## Effect of methionine removal on metabolites in cystine-deprived human HT1080 cells

Human HT1080 fibrosarcoma cells were kept for 10 hours without cystine, either with or without methionine in the medium. Methionine is converted to S-adenosylmethionine (SAM), the cell's main methyl donor. SAM-dependent methylation is needed for ubiquinone synthesis. Ubiquinone is usually regarded as protective against ferroptosis, but the study unexpectedly finds that this synthesis promotes lipid peroxide accumulation and ferroptosis. Methionine can also feed cysteine synthesis through the transsulfuration pathway, which passes through cystathionine.

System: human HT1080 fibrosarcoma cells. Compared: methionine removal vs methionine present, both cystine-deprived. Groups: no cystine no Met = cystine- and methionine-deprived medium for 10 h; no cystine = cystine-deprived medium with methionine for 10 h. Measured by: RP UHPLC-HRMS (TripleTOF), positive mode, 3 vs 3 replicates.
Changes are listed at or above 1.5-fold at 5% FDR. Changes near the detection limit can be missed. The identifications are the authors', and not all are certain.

Of 105 compounds tested, 2 were higher and 5 lower in “no cystine no Met” than in “no cystine”.

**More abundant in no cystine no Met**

| name | factor | same direction in |
| --- | --- | --- |
| Glutathione | 2.9x | 3/3 |
| Glycerophosphocholine | 1.5x | 3/3 |

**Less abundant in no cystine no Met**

| metabolite | factor | same direction in |
| --- | --- | --- |
| Methionine | 150x | 3/3 |
| Cystathionine | 21x | 3/3 |
| S-Adenosylmethionine | 10x | 3/3 |
| 5'-Methylthioadenosine | 4.1x | 3/3 |
| Methionine sulfoxide | 2x | 3/3 |

Methionine is nearly undetectable after its removal. Its downstream products also fall steeply: SAM, 5'-methylthioadenosine and cystathionine. Glutathione, which is already low under cystine deprivation, is somewhat higher when methionine is also withheld.